FD1 Ferredoxin-1, chloroplastic, Arabidopsis thaliana [O04090]

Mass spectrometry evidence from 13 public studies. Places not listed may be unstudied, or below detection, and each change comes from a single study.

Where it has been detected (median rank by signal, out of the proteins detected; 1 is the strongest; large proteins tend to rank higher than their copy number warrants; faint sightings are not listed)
- rosette [no. 680 of 2500 (3 studies, 230 to 1000)]
- shoot [no. 1000 of 4800 (2 studies, 930 to 1200)]
- whole plant [no. 3300 of 8500 (2 studies, 3200 to 3400)]
- root [no. 3800 of 7800 (2 studies, 2700 to 4800)]

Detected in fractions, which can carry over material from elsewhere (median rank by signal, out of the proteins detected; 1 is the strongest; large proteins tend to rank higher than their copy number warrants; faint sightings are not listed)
- leaf, soluble fraction [no. 210 of 790 (1 study)]
- hypocotyl, cytosol [no. 840 of 2900 (1 study)]

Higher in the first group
- pNHP1 line vs wild type, in leaves of 28-day-old Arabidopsis thaliana plants: 1.6× (n=3)
- 72 h vs 48 h after imbibition, in seeds of Arabidopsis thaliana Col-0: 1.9× (n=3)
- carbon starvation vs control with carbon, in Arabidopsis thaliana Col-0 plants: 1.9× (n=4)

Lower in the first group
- 8 h high light vs normal light, in leaves of 5-week-old Arabidopsis thaliana Col-0 plants: 3.3× (n=4)